# Proteome of LPS-stimulated CMAS-knockout THP-1 macrophages (rows 1–319 of 2557)

THP-1 monocytic leukaemia cells were differentiated into macrophages. CMAS was knocked out, so the cells cannot attach sialic acid to their glycans. The cells were stimulated for five minutes with low-dose LPS. Proteins were measured in the peptide fraction that did not bind during phosphopeptide enrichment, which stands in for the whole-cell proteome.

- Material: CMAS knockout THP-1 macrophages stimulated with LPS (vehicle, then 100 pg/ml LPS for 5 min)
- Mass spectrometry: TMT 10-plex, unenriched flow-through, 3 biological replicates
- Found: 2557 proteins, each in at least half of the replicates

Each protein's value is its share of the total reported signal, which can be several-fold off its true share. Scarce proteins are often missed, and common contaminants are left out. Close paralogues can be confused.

| rank | gene | protein | share (ppm) |
| --- | --- | --- | --- |
| 1 | ACTG1 | Actin, cytoplasmic 2 | 61000 |
| 2 | CAP1 | Adenylyl cyclase-associated protein 1 | 41000 |
| 3 | EEF1A1/EEF1A1P5 | Elongation factor 1-alpha 1 | 16000 |
| 4 | H1-4 | Histone H1.4 | 15000 |
| 5 | ENO1 | Alpha-enolase | 14000 |
| 6 | H4C1 | Histone H4 | 12000 |
| 7 | HSPA8 | Heat shock cognate 71 kDa protein | 11000 |
| 8 | HSP90AB1 | Heat shock protein HSP 90-beta | 11000 |
| 9 | H3C15 | Histone H3.2 | 10000 |
| 10 | ALDOA | Fructose-bisphosphate aldolase A | 9700 |
| 11 | H2BC21/H2BC3/H2BC17/… | Histone H2B type 2-E | 8900 |
| 12 | P4HB | Protein disulfide-isomerase | 8900 |
| 13 | NCL | Nucleolin | 8900 |
| 14 | MYH9 | Myosin-9 | 8500 |
| 15 | MSN | Moesin | 8000 |
| 16 | HNRNPU | Heterogeneous nuclear ribonucleoprotein U | 7200 |
| 17 | TLN1 | Talin-1 | 6600 |
| 18 | PKM | Pyruvate kinase PKM | 6500 |
| 19 | HSP90B1 | Endoplasmin | 6500 |
| 20 | EEF2 | Elongation factor 2 | 6400 |
| 21 | H1-5 | Histone H1.5 | 6100 |
| 22 | CFL1 | Cofilin-1 | 6100 |
| 23 | TUBA1A/TUBA3D/TUBA3C | Tubulin alpha-1A chain | 5800 |
| 24 | LMNA | Prelamin-A/C | 5500 |
| 25 | HMGB1/HMGB1P1 | High mobility group protein B1 | 5400 |
| 26 | LCP1 | Plastin-2 | 5300 |
| 27 | GAPDH | Glyceraldehyde-3-phosphate dehydrogenase | 5200 |
| 28 | PPIA | Peptidyl-prolyl cis-trans isomerase A | 5200 |
| 29 | HMGN2 | Non-histone chromosomal protein HMG-17 | 5100 |
| 30 | HSPA5 | Endoplasmic reticulum chaperone BiP | 4900 |
| 31 | PGK1 | Phosphoglycerate kinase 1 | 4700 |
| 32 | CALR | Calreticulin | 4500 |
| 33 | NPM1 | Nucleophosmin | 4400 |
| 34 | ANXA5 | Annexin A5 | 4300 |
| 35 | TUBB4B | Tubulin beta-4B chain | 4300 |
| 36 | ACTC1/ACTG2/ACTA1/… | Actin, alpha cardiac muscle 1 | 4200 |
| 37 | H2AC14/H2AC12/H2AC11/… | Histone H2A type 1-J | 4100 |
| 38 | PDIA3 | Protein disulfide-isomerase A3 | 3800 |
| 39 | HNRNPC | Heterogeneous nuclear ribonucleoproteins C1/C2 | 3800 |
| 40 | PRKDC | DNA-dependent protein kinase catalytic subunit | 3800 |
| 41 | HNRNPA2B1 | Heterogeneous nuclear ribonucleoproteins A2/B1 | 3800 |
| 42 | H2AX | Histone H2AX | 3700 |
| 43 | PFN1 | Profilin-1 | 3600 |
| 44 | HSPB1 | Heat shock protein beta-1 | 3600 |
| 45 | CA2 | Carbonic anhydrase 2 | 3400 |
| 46 | CORO1A | Coronin-1A | 3400 |
| 47 | ATP5F1A | ATP synthase F(1) complex subunit alpha, mitochondrial | 3300 |
| 48 | H1-2 | Histone H1.2 | 3300 |
| 49 | ACTN4 | Alpha-actinin-4 | 3300 |
| 50 | HNRNPM | Heterogeneous nuclear ribonucleoprotein M | 3200 |
| 51 | YWHAZ | 14-3-3 protein zeta/delta | 3200 |
| 52 | RPS5 | Small ribosomal subunit protein uS7 | 3200 |
| 53 | YWHAE | 14-3-3 protein epsilon | 3100 |
| 54 | TPM4 | Tropomyosin alpha-4 chain | 3000 |
| 55 | HSPD1 | 60 kDa heat shock protein, mitochondrial | 3000 |
| 56 | HSP90AA1 | Heat shock protein HSP 90-alpha | 2900 |
| 57 | RPL6 | Large ribosomal subunit protein eL6 | 2900 |
| 58 | PRDX1 | Peroxiredoxin-1 | 2800 |
| 59 | FABP5 | Fatty acid-binding protein 5 | 2800 |
| 60 | PARP1 | Poly [ADP-ribose] polymerase 1 | 2800 |
| 61 | RPL4 | Large ribosomal subunit protein uL4 | 2800 |
| 62 | LGALS1 | Galectin-1 | 2800 |
| 63 | HSPA9 | Stress-70 protein, mitochondrial | 2800 |
| 64 | GSN | Gelsolin | 2700 |
| 65 | HNRNPD | Heterogeneous nuclear ribonucleoprotein D0 | 2600 |
| 66 | CLTC | Clathrin heavy chain 1 | 2500 |
| 67 | RPL3 | Large ribosomal subunit protein uL3 | 2500 |
| 68 | AHNAK | Neuroblast differentiation-associated protein AHNAK | 2500 |
| 69 | CCT8 | T-complex protein 1 subunit theta | 2500 |
| 70 | RPS16 | Small ribosomal subunit protein uS9 | 2500 |
| 71 | BCAP31 | B-cell receptor-associated protein 31 | 2400 |
| 72 | STMN1 | Stathmin | 2400 |
| 73 | HNRNPK | Heterogeneous nuclear ribonucleoprotein K | 2400 |
| 74 | ITGB2 | Integrin beta-2 | 2300 |
| 75 | FMR1 | Fragile X messenger ribonucleoprotein 1 | 2300 |
| 76 | EEF1G | Elongation factor 1-gamma | 2300 |
| 77 | HMGB2 | High mobility group protein B2 | 2300 |
| 78 | RPS2 | Small ribosomal subunit protein uS5 | 2200 |
| 79 | PGD | 6-phosphogluconate dehydrogenase, decarboxylating | 2200 |
| 80 | WDR1 | WD repeat-containing protein 1 | 2200 |
| 81 | MDH1 | Malate dehydrogenase, cytoplasmic | 2200 |
| 82 | XRCC5 | X-ray repair cross-complementing protein 5 | 2200 |
| 83 | RPS3A | Small ribosomal subunit protein eS1 | 2200 |
| 84 | H2BC14/H2BC15/H2BC9/… | Histone H2B type 1-M | 2100 |
| 85 | SLC25A6/SLC25A4 | ADP/ATP translocase 3 | 2100 |
| 86 | ANXA1 | Annexin A1 | 2100 |
| 87 | IQGAP1 | Ras GTPase-activating-like protein IQGAP1 | 2100 |
| 88 | TALDO1 | Transaldolase | 2100 |
| 89 | LDHA | L-lactate dehydrogenase A chain | 2100 |
| 90 | TPT1 | Translationally-controlled tumor protein | 2100 |
| 91 | XRCC6 | X-ray repair cross-complementing protein 6 | 2100 |
| 92 | STIP1 | Stress-induced-phosphoprotein 1 | 2000 |
| 93 | RPL28 | Large ribosomal subunit protein eL28 | 2000 |
| 94 | CCT4 | T-complex protein 1 subunit delta | 2000 |
| 95 | ACLY | ATP-citrate synthase | 2000 |
| 96 | MDH2 | Malate dehydrogenase, mitochondrial | 1900 |
| 97 | RPS10/RPS10P5 | Small ribosomal subunit protein eS10 | 1900 |
| 98 | DYNC1H1 | Cytoplasmic dynein 1 heavy chain 1 | 1900 |
| 99 | NME2/NME2P1 | Nucleoside diphosphate kinase B | 1800 |
| 100 | PPIB | Peptidyl-prolyl cis-trans isomerase B | 1800 |
| 101 | ACTN1 | Alpha-actinin-1 | 1800 |
| 102 | PARK7 | Parkinson disease protein 7 | 1800 |
| 103 | RPL12 | Large ribosomal subunit protein uL11 | 1800 |
| 104 | HNRNPA1/HNRNPA1L2 | Heterogeneous nuclear ribonucleoprotein A1 | 1800 |
| 105 | COTL1 | Coactosin-like protein | 1800 |
| 106 | TAGLN2 | Transgelin-2 | 1800 |
| 107 | PDIA4 | Protein disulfide-isomerase A4 | 1800 |
| 108 | VIM | Vimentin | 1800 |
| 109 | FASN | Fatty acid synthase | 1800 |
| 110 | ARPC2 | Actin-related protein 2/3 complex subunit 2 | 1800 |
| 111 | RPS24 | Small ribosomal subunit protein eS24 | 1800 |
| 112 | RPS29 | Small ribosomal subunit protein uS14 | 1700 |
| 113 | CCT5 | T-complex protein 1 subunit epsilon | 1700 |
| 114 | ARHGDIB | Rho GDP-dissociation inhibitor 2 | 1700 |
| 115 | ANXA2/ANXA2P2 | Annexin A2 | 1700 |
| 116 | LDHB | L-lactate dehydrogenase B chain | 1700 |
| 117 | ANXA6 | Annexin A6 | 1700 |
| 118 | RPL10A | Large ribosomal subunit protein uL1 | 1700 |
| 119 | CCT3 | T-complex protein 1 subunit gamma | 1600 |
| 120 | RPS19 | Small ribosomal subunit protein eS19 | 1600 |
| 121 | LASP1 | LIM and SH3 domain protein 1 | 1600 |
| 122 | FERMT3 | Fermitin family homolog 3 | 1600 |
| 123 | CCT7 | T-complex protein 1 subunit eta | 1600 |
| 124 | UBA1 | Ubiquitin-like modifier-activating enzyme 1 | 1600 |
| 125 | CANX | Calnexin | 1600 |
| 126 | RPS3 | Small ribosomal subunit protein uS3 | 1600 |
| 127 | ARPC1B | Actin-related protein 2/3 complex subunit 1B | 1600 |
| 128 | NUCKS1 | Nuclear ubiquitous casein and cyclin-dependent kinase substrate 1 | 1600 |
| 129 | RPS18 | Small ribosomal subunit protein uS13 | 1600 |
| 130 | RPN1 | Dolichyl-diphosphooligosaccharide--protein glycosyltransferase subunit 1 | 1600 |
| 131 | RPL8 | Large ribosomal subunit protein uL2 | 1600 |
| 132 | FABP4 | Fatty acid-binding protein, adipocyte | 1500 |
| 133 | TXN | Thioredoxin | 1500 |
| 134 | EIF4A1 | Eukaryotic initiation factor 4A-I | 1500 |
| 135 | RPS27A/UBB/UBC | Ubiquitin-ribosomal protein eS31 fusion protein | 1500 |
| 136 | SFPQ | Splicing factor, proline- and glutamine-rich | 1500 |
| 137 | TPI1 | Triosephosphate isomerase | 1500 |
| 138 | CLIC1 | Chloride intracellular channel protein 1 | 1500 |
| 139 | SYNCRIP | Heterogeneous nuclear ribonucleoprotein Q | 1500 |
| 140 | GLO1 | Lactoylglutathione lyase | 1500 |
| 141 | LMNB1 | Lamin-B1 | 1400 |
| 142 | FSCN1 | Fascin | 1400 |
| 143 | RPS6 | Small ribosomal subunit protein eS6 | 1400 |
| 144 | VCP | Transitional endoplasmic reticulum ATPase | 1400 |
| 145 | HSPA4 | Heat shock 70 kDa protein 4 | 1400 |
| 146 | KPNB1 | Importin subunit beta-1 | 1400 |
| 147 | PABPC4 | Polyadenylate-binding protein 4 | 1300 |
| 148 | NME1 | Nucleoside diphosphate kinase A | 1300 |
| 149 | RBMX | RNA-binding motif protein, X chromosome | 1300 |
| 150 | H1-3 | Histone H1.3 | 1300 |
| 151 | CCT6A | T-complex protein 1 subunit zeta | 1300 |
| 152 | RPL7A | Large ribosomal subunit protein eL8 | 1300 |
| 153 | GANAB | Neutral alpha-glucosidase AB | 1300 |
| 154 | SLC25A3 | Solute carrier family 25 member 3 | 1300 |
| 155 | GPI | Glucose-6-phosphate isomerase | 1300 |
| 156 | SERBP1 | SERPINE1 mRNA-binding protein 1 | 1300 |
| 157 | RPS4X | Small ribosomal subunit protein eS4, X isoform | 1200 |
| 158 | SSB | Lupus La protein | 1200 |
| 159 | ACTR3 | Actin-related protein 3 | 1200 |
| 160 | HSPE1 | 10 kDa heat shock protein, mitochondrial | 1200 |
| 161 | NONO | Non-POU domain-containing octamer-binding protein | 1200 |
| 162 | DHX9 | ATP-dependent RNA helicase A | 1200 |
| 163 | ZMPSTE24 | CAAX prenyl protease 1 homolog | 1200 |
| 164 | IDH2 | Isocitrate dehydrogenase [NADP], mitochondrial | 1200 |
| 165 | RPL11 | Large ribosomal subunit protein uL5 | 1200 |
| 166 | PAICS | Bifunctional phosphoribosylaminoimidazole carboxylase/phosphoribosylaminoimidazole succinocarboxamide synthetase | 1200 |
| 167 | CTPS1 | CTP synthase 1 | 1200 |
| 168 | PRKCSH | Glucosidase 2 subunit beta | 1200 |
| 169 | RPS9 | Small ribosomal subunit protein uS4 | 1200 |
| 170 | HADHA | Trifunctional enzyme subunit alpha, mitochondrial | 1200 |
| 171 | RAN | GTP-binding nuclear protein Ran | 1200 |
| 172 | EPRS1 | Bifunctional glutamate/proline--tRNA ligase | 1200 |
| 173 | LRPPRC | Leucine-rich PPR motif-containing protein, mitochondrial | 1200 |
| 174 | DDX39B | Spliceosome RNA helicase DDX39B | 1100 |
| 175 | VDAC1 | Non-selective voltage-gated ion channel VDAC1 | 1100 |
| 176 | ARPC4 | Actin-related protein 2/3 complex subunit 4 | 1100 |
| 177 | ATP5F1B | ATP synthase F(1) complex subunit beta, mitochondrial | 1100 |
| 178 | TPM3 | Tropomyosin alpha-3 chain | 1100 |
| 179 | ARHGDIA | Rho GDP-dissociation inhibitor 1 | 1100 |
| 180 | RPS7 | Small ribosomal subunit protein eS7 | 1100 |
| 181 | RAB10 | Ras-related protein Rab-10 | 1100 |
| 182 | CAT | Catalase | 1100 |
| 183 | RNH1 | Ribonuclease inhibitor | 1100 |
| 184 | HNRNPH1 | Heterogeneous nuclear ribonucleoprotein H | 1100 |
| 185 | S100A4 | Protein S100-A4 | 1100 |
| 186 | HDLBP | Vigilin | 1100 |
| 187 | EIF4G1 | Eukaryotic translation initiation factor 4 gamma 1 | 1100 |
| 188 | SND1 | Staphylococcal nuclease domain-containing protein 1 | 1100 |
| 189 | HNRNPA0 | Heterogeneous nuclear ribonucleoprotein A0 | 1100 |
| 190 | RPL13A | Large ribosomal subunit protein uL13 | 1100 |
| 191 | YWHAQ | 14-3-3 protein theta | 1100 |
| 192 | LAP3 | Cytosol aminopeptidase | 1100 |
| 193 | NCSTN | Nicastrin | 1100 |
| 194 | SAMHD1 | Deoxynucleoside triphosphate triphosphohydrolase SAMHD1 | 1100 |
| 195 | VARS1 | Valine--tRNA ligase | 1100 |
| 196 | NASP | Nuclear autoantigenic sperm protein | 1100 |
| 197 | ARPC3 | Actin-related protein 2/3 complex subunit 3 | 1100 |
| 198 | HYOU1 | Hypoxia up-regulated protein 1 | 1100 |
| 199 | RPS15A | Small ribosomal subunit protein uS8 | 1100 |
| 200 | PRDX2 | Peroxiredoxin-2 | 1000 |
| 201 | SCP2 | Sterol carrier protein 2 | 1000 |
| 202 | PTPRC | Receptor-type tyrosine-protein phosphatase C | 1000 |
| 203 | TKT | Transketolase | 1000 |
| 204 | PGM2 | Phosphopentomutase | 1000 |
| 205 | PLEC | Plectin | 1000 |
| 206 | RPL5 | Large ribosomal subunit protein uL18 | 1000 |
| 207 | LTA4H | Leukotriene A-4 hydrolase | 1000 |
| 208 | VASP | Vasodilator-stimulated phosphoprotein | 1000 |
| 209 | KHSRP | Far upstream element-binding protein 2 | 1000 |
| 210 | PTPN6 | Tyrosine-protein phosphatase non-receptor type 6 | 1000 |
| 211 | MACROH2A1 | Core histone macro-H2A.1 | 1000 |
| 212 | PTBP1 | Polypyrimidine tract-binding protein 1 | 990 |
| 213 | ILF3 | Interleukin enhancer-binding factor 3 | 990 |
| 214 | RPL19 | Large ribosomal subunit protein eL19 | 990 |
| 215 | MCM4 | DNA replication licensing factor MCM4 | 990 |
| 216 | RPL26/RPL26L1 | Large ribosomal subunit protein uL24 | 980 |
| 217 | TCP1 | T-complex protein 1 subunit alpha | 980 |
| 218 | PRDX6 | Peroxiredoxin-6 | 980 |
| 219 | EZR | Ezrin | 970 |
| 220 | PPP2R1A | Serine/threonine-protein phosphatase 2A 65 kDa regulatory subunit A alpha isoform | 970 |
| 221 | PDIA6 | Protein disulfide-isomerase A6 | 960 |
| 222 | YARS1 | Tyrosine--tRNA ligase, cytoplasmic | 950 |
| 223 | CAPZA1 | F-actin-capping protein subunit alpha-1 | 950 |
| 224 | RPL37 | Large ribosomal subunit protein eL37 | 940 |
| 225 | CDC37 | Hsp90 co-chaperone Cdc37 | 940 |
| 226 | FH | Fumarate hydratase, mitochondrial | 920 |
| 227 | RPS8 | Small ribosomal subunit protein eS8 | 920 |
| 228 | HNRNPA3 | Heterogeneous nuclear ribonucleoprotein A3 | 910 |
| 229 | RPL7 | Large ribosomal subunit protein uL30 | 910 |
| 230 | PTGES3 | Prostaglandin E synthase 3 | 910 |
| 231 | RPL15 | Large ribosomal subunit protein eL15 | 900 |
| 232 | SRSF6 | Serine/arginine-rich splicing factor 6 | 900 |
| 233 | MTHFD1 | C-1-tetrahydrofolate synthase, cytoplasmic | 880 |
| 234 | EEF1B2 | Elongation factor 1-beta | 880 |
| 235 | COX4I1 | Cytochrome c oxidase subunit 4 isoform 1, mitochondrial | 880 |
| 236 | HNRNPL | Heterogeneous nuclear ribonucleoprotein L | 870 |
| 237 | COPA | Coatomer subunit alpha | 870 |
| 238 | RACK1 | Small ribosomal subunit protein RACK1 | 870 |
| 239 | CCT2 | T-complex protein 1 subunit beta | 870 |
| 240 | AHCY | Adenosylhomocysteinase | 860 |
| 241 | PSME2 | Proteasome activator complex subunit 2 | 860 |
| 242 | SHMT2 | Serine hydroxymethyltransferase, mitochondrial | 860 |
| 243 | PPIF | Peptidyl-prolyl cis-trans isomerase F, mitochondrial | 860 |
| 244 | RCC2 | Protein RCC2 | 860 |
| 245 | MATR3 | Matrin-3 | 850 |
| 246 | GDI2 | Rab GDP dissociation inhibitor beta | 840 |
| 247 | HCLS1 | Hematopoietic lineage cell-specific protein | 840 |
| 248 | RPL18A | Large ribosomal subunit protein eL20 | 840 |
| 249 | HMGA1 | High mobility group protein HMG-I/HMG-Y | 840 |
| 250 | TUFM | Elongation factor Tu, mitochondrial | 840 |
| 251 | MYL12A/MYL12B | Myosin regulatory light chain 12A | 830 |
| 252 | PSME1 | Proteasome activator complex subunit 1 | 830 |
| 253 | OLA1 | Obg-like ATPase 1 | 820 |
| 254 | ITGAL | Integrin alpha-L | 820 |
| 255 | HP1BP3 | Heterochromatin protein 1-binding protein 3 | 820 |
| 256 | SOD2 | Superoxide dismutase [Mn], mitochondrial | 820 |
| 257 | RPL35A | Large ribosomal subunit protein eL33 | 820 |
| 258 | ERLIN2 | Erlin-2 | 820 |
| 259 | PPT1 | Palmitoyl-protein thioesterase 1 | 810 |
| 260 | GSR | Glutathione reductase, mitochondrial | 800 |
| 261 | CAPZB | F-actin-capping protein subunit beta | 800 |
| 262 | COPB2 | Coatomer subunit beta' | 800 |
| 263 | G6PD | Glucose-6-phosphate 1-dehydrogenase | 800 |
| 264 | ATP2A2 | Sarcoplasmic/endoplasmic reticulum calcium ATPase 2 | 790 |
| 265 | CYRIB | CYFIP-related Rac1 interactor B | 790 |
| 266 | ANP32A | Acidic leucine-rich nuclear phosphoprotein 32 family member A | 780 |
| 267 | ACTR2 | Actin-related protein 2 | 780 |
| 268 | RPS25 | Small ribosomal subunit protein eS25 | 780 |
| 269 | EIF5A/EIF5AL1 | Eukaryotic translation initiation factor 5A-1 | 780 |
| 270 | RPLP0/RPLP0P6 | Large ribosomal subunit protein uL10 | 780 |
| 271 | PGAM1 | Phosphoglycerate mutase 1 | 770 |
| 272 | RPL13 | Large ribosomal subunit protein eL13 | 770 |
| 273 | RPS12 | Small ribosomal subunit protein eS12 | 760 |
| 274 | TRIM28 | Transcription intermediary factor 1-beta | 750 |
| 275 | RPS23 | Small ribosomal subunit protein uS12 | 750 |
| 276 | GSTP1 | Glutathione S-transferase P | 740 |
| 277 | ACAT1 | Acetyl-CoA acetyltransferase, mitochondrial | 740 |
| 278 | MCM3 | DNA replication licensing factor MCM3 | 740 |
| 279 | RPS13 | Small ribosomal subunit protein uS15 | 740 |
| 280 | VDAC2 | Non-selective voltage-gated ion channel VDAC2 | 740 |
| 281 | RPS20 | Small ribosomal subunit protein uS10 | 740 |
| 282 | ZYX | Zyxin | 730 |
| 283 | SOD1 | Superoxide dismutase [Cu-Zn] | 730 |
| 284 | AARS1 | Alanine--tRNA ligase, cytoplasmic | 730 |
| 285 | RPL31 | Large ribosomal subunit protein eL31 | 730 |
| 286 | RPL24 | Large ribosomal subunit protein eL24 | 730 |
| 287 | SRSF1 | Serine/arginine-rich splicing factor 1 | 730 |
| 288 | BTF3 | Transcription factor BTF3 | 720 |
| 289 | ARCN1 | Coatomer subunit delta | 720 |
| 290 | PA2G4 | Proliferation-associated protein 2G4 | 720 |
| 291 | MCM6 | DNA replication licensing factor MCM6 | 720 |
| 292 | RNPEP | Aminopeptidase B | 700 |
| 293 | CAPG | Macrophage-capping protein | 700 |
| 294 | HSD17B4 | Peroxisomal multifunctional enzyme type 2 | 700 |
| 295 | CORO1C | Coronin-1C | 700 |
| 296 | DPYSL2 | Dihydropyrimidinase-related protein 2 | 700 |
| 297 | EFHD2 | EF-hand domain-containing protein D2 | 700 |
| 298 | HADHB | Trifunctional enzyme subunit beta, mitochondrial | 700 |
| 299 | ATP6V1A | V-type proton ATPase catalytic subunit A | 700 |
| 300 | SQOR | Sulfide:quinone oxidoreductase, mitochondrial | 690 |
| 301 | RPS11 | Small ribosomal subunit protein uS17 | 690 |
| 302 | COPS5 | COP9 signalosome complex subunit 5 | 680 |
| 303 | ATP1A1 | Sodium/potassium-transporting ATPase subunit alpha-1 | 670 |
| 304 | PLIN3 | Perilipin-3 | 670 |
| 305 | CACYBP | Calcyclin-binding protein | 670 |
| 306 | RAC1/RAC3 | Ras-related C3 botulinum toxin substrate 1 | 660 |
| 307 | COMT | Catechol O-methyltransferase | 660 |
| 308 | EIF2S3/EIF2S3B | Eukaryotic translation initiation factor 2 subunit 3 | 660 |
| 309 | CES1 | Liver carboxylesterase 1 | 650 |
| 310 | TMSB4X | Thymosin beta-4 | 650 |
| 311 | COPB1 | Coatomer subunit beta | 650 |
| 312 | PSMA1 | Proteasome subunit alpha type-1 | 640 |
| 313 | FUS | RNA-binding protein FUS | 640 |
| 314 | ALCAM | CD166 antigen | 640 |
| 315 | DDX17 | Probable ATP-dependent RNA helicase DDX17 | 640 |
| 316 | HNRNPDL | Heterogeneous nuclear ribonucleoprotein D-like | 640 |
| 317 | YWHAG | 14-3-3 protein gamma | 640 |
| 318 | VAPA | Vesicle-associated membrane protein-associated protein A | 640 |
| 319 | S100A8 | Protein S100-A8 | 630 |

The most abundant proteins include cytoplasmic actin, translation factors, glycolytic enzymes, chaperones and histones, as expected for a whole-cell lysate. Leukocyte proteins such as plastin-2 (LCP1) and coronin-1A also rank high. Values are each protein's share of the total signal, not absolute amounts.